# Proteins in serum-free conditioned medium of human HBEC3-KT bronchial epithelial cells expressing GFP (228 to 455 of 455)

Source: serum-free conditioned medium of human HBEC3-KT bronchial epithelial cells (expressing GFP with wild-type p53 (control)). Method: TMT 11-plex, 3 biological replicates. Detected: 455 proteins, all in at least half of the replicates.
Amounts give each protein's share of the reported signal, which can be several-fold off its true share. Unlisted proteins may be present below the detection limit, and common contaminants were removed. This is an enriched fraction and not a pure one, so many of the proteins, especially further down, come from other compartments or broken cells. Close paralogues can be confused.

rank,gene name,abundance (%)
228,GDI1,0.05
229,PFDN1,0.049
230,XPO1,0.049
231,MYL12B,0.049
232,PRPF19,0.049
233,GARS1,0.049
234,PSMB6,0.048
235,CCT7,0.048
236,AK2,0.048
237,HSPA9,0.048
238,NPNT,0.048
239,MYDGF,0.048
240,U2AF2,0.047
241,LRG1,0.047
242,DDR1,0.047
243,ITGB4,0.047
244,PYGB,0.047
245,RAD23B,0.047
246,CACYBP,0.047
247,TFRC,0.046
248,CSE1L,0.046
249,TBCA,0.045
250,TCP1,0.045
251,ARHGDIA,0.045
252,RAB1A,0.045
253,HSPD1,0.045
254,PPP1CA,0.045
255,UBE2K,0.044
256,IGFBP4,0.044
257,PCBP2,0.043
258,RPS28,0.043
259,RDX,0.042
260,ACO1,0.042
261,ITGA6,0.042
262,CCT4,0.042
263,FABP5,0.042
264,FKBP1A,0.042
265,DNASE2,0.041
266,GAA,0.041
267,SH3BGRL3,0.041
268,AARS1,0.041
269,TWSG1,0.04
270,CCT6A,0.04
271,CORO1B,0.04
272,UFC1,0.04
273,PDXK,0.04
274,ADAM17,0.039
275,MAN1A1,0.038
276,MMP1,0.038
277,LAMA4,0.038
278,PRMT1,0.038
279,SMS,0.038
280,VPS35,0.038
281,FKBP3,0.038
282,COCH,0.037
283,PSMA4,0.037
284,SERPINB6,0.037
285,ATOX1,0.036
286,MACROH2A1,0.036
287,PVR,0.036
288,DPP3,0.036
289,COL6A1,0.036
290,HNRNPU,0.035
291,EEF1D,0.035
292,COPS2,0.035
293,SKP1,0.035
294,TOR1B,0.035
295,MT1X,0.035
296,XYLT2,0.035
297,TNPO1,0.035
298,RANBP1,0.035
299,PAFAH1B2,0.035
300,JAG1,0.034
301,EIF3M,0.034
302,NSFL1C,0.033
303,BPNT1,0.033
304,GSR,0.033
305,NTN1,0.033
306,B4GAT1,0.032
307,PSME1,0.032
308,B3GAT3,0.032
309,USP5,0.032
310,LAMB2,0.031
311,PTGFRN,0.031
312,TMEM132A,0.031
313,GNPTG,0.031
314,S100A16,0.031
315,GBA1,0.031
316,PTPRZ1,0.03
317,PSMB3,0.03
318,PI3,0.03
319,CCT2,0.03
320,IL1RAP,0.03
321,DBNL,0.03
322,CTNNB1,0.029
323,MMP13,0.029
324,NACA,0.029
325,CPB2,0.029
326,UBE2I,0.029
327,LIMA1,0.028
328,PLPBP,0.028
329,PFN2,0.028
330,RPS27AP5,0.028
331,UBE2D3,0.028
332,COPB2,0.028
333,SIRPA,0.028
334,TPD52L2,0.028
335,NBL1,0.028
336,FLRT2,0.027
337,ECM1,0.027
338,EML4,0.027
339,PPT1,0.026
340,TPM3,0.026
341,JPT1,0.026
342,DYNLL2,0.026
343,TLN1,0.025
344,SLC39A10,0.025
345,SEPTIN7,0.025
346,XRCC6,0.025
347,GNPDA1,0.025
348,PSMD12,0.025
349,PSMA7,0.025
350,ACP1,0.025
351,RAB7A,0.024
352,SGCE,0.024
353,CRYZ,0.024
354,ARPC1A,0.024
355,BTD,0.024
356,GCLC,0.023
357,PAFAH1B1,0.023
358,TPM1,0.023
359,TFG,0.023
360,PRCP,0.023
361,WARS1,0.023
362,NRCAM,0.023
363,STRAP,0.023
364,CAST,0.023
365,LTBP3,0.023
366,AKR1A1,0.022
367,RTRAF,0.022
368,PDCD5,0.022
369,YBX1,0.022
370,PSMA2,0.022
371,PRNP,0.022
372,G3BP2,0.022
373,VPS26A,0.021
374,PEPD,0.021
375,EIF2S3,0.021
376,PSMA1,0.021
377,ABHD14B,0.02
378,ACAT2,0.02
379,SAA1,0.02
380,DKK3,0.02
381,GLB1,0.02
382,GALNS,0.019
383,REXO2,0.019
384,PFKP,0.019
385,NEU1,0.018
386,CRIM1,0.018
387,PSMB1,0.018
388,EPDR1,0.018
389,GALM,0.018
390,JUP,0.018
391,FHL1,0.018
392,FBLN5,0.018
393,AP2A1,0.018
394,BCAP31,0.017
395,CDC37,0.017
396,NUDT21,0.017
397,GSPT1,0.017
398,GALNT3,0.017
399,EIF1AX,0.017
400,MAPK1,0.017
401,BCLAF1,0.017
402,SORT1,0.017
403,KTN1,0.017
404,CYRIB,0.017
405,PGRMC1,0.017
406,ACTR1A,0.016
407,ELOB,0.016
408,PCDH7,0.016
409,API5,0.016
410,NOMO2,0.015
411,EIF3I,0.015
412,SCUBE3,0.015
413,RNASE4,0.015
414,KARS1,0.015
415,KIAA0319L,0.015
416,SAFB,0.015
417,TUBA4A,0.015
418,SUPT16H,0.015
419,SEC23A,0.014
420,SND1,0.014
421,SSRP1,0.014
422,TMOD3,0.014
423,RPE,0.014
424,CAPZB,0.014
425,BLVRB,0.014
426,BOLA2,0.014
427,SH3BGRL,0.014
428,ELAVL1,0.014
429,EIF3D,0.014
430,EPHB2,0.013
431,SPP1,0.013
432,ADSS2,0.013
433,ASNS,0.013
434,RPS18,0.013
435,MAT2B,0.012
436,MAMDC2,0.012
437,VWA1,0.012
438,DNAJC8,0.012
439,PPP1R14B,0.011
440,NEDD8,0.011
441,RCC2,0.011
442,ARPC1B,0.01
443,CHRDL1,0.01
444,EIF4G1,0.0098
445,DPYSL2,0.0097
446,RPL30,0.0095
447,TKFC,0.0089
448,CD14,0.0088
449,CHID1,0.0088
450,AP1G1,0.0084
451,SEPTIN11,0.008
452,ENSA,0.0072
453,JPT2,0.0068
454,SERPINF1,0.005
455,ZYX,0.0046